# Metabolites in uninoculated defined EDM1 medium for Eggerthella lenta culture, without added acetate (HILIC LC-MS, positive mode)

This sample is sterile defined EDM1 medium without added acetate. It was incubated alongside Eggerthella lenta cultures in an anaerobic chamber at 37 °C and sampled at 50 hours. It serves as the uninoculated baseline for judging what the bacterium takes up from or releases into its medium. E. lenta is a common human gut Actinobacterium that does not ferment sugars.

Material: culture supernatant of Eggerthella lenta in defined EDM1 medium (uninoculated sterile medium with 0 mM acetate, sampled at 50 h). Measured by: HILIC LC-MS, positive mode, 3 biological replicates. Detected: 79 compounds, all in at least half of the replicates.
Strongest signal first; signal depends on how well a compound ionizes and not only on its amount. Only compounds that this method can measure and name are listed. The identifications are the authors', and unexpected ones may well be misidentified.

Arginine
Leucine
Proline
Isoleucine
Threonine
Phenylalanine
Valine
Methionine
Serine
Tryptophan
Pyridoxamine
4-Guanidinobutanoic acid
Histidine
3-Methylthiopropylamine
Lysine
Cystine
Tyrosine
Dimethylarginine
Citrulline
Methionine sulfoxide
N-Monomethylarginine
Methylguanidine
2-(Diethylamino)ethanol
Guanine
Histamine
Homocitrulline
Ile-Arg
Arg-Phe
Cyclohexylamine
Uracil
Val-Arg
Leu-Arg
Maltitol
Pro-Arg
N-Methylisoleucine
Pyridoxine
1,2-Dimethylimidazole
Urocanic acid
o-Tyrosine
Arg-Leu
Alanine
Thiamine
N-Methylalanine
Homoarginine
Creatinine
Threitol
Choline
Phenylethylamine
Pantothenic acid
Glutamic acid
Glycerophosphocholine
Tryptamine
Spermine
N6-Acetyllysine
Adenine
Isonicotinamide
Biotin
Hypoxanthine
Ornithine
Phe-Arg
N-Ethylbenzylamine
Glutamine
Imidazoleacetic acid
Phenylacetaldehyde
N-Methylproline
Imidazole
Nicotinamide
N2-Acetyllysine
N-Acetylmethionine
4-Aminobenzoic acid
N6,N6,N6-Trimethyllysine
Trimethylamine N-oxide
Sucrose
Riboflavin
Glu-Pro
Adenosine
N-Acetyltryptophan
Thymine
N-Acetylornithine

Free amino acids lead the list, with arginine first, then leucine, proline and isoleucine. That fits a defined medium built around amino acids, including arginine, which E. lenta breaks down to make ATP. Small amounts of citrulline and ornithine are present even without bacteria.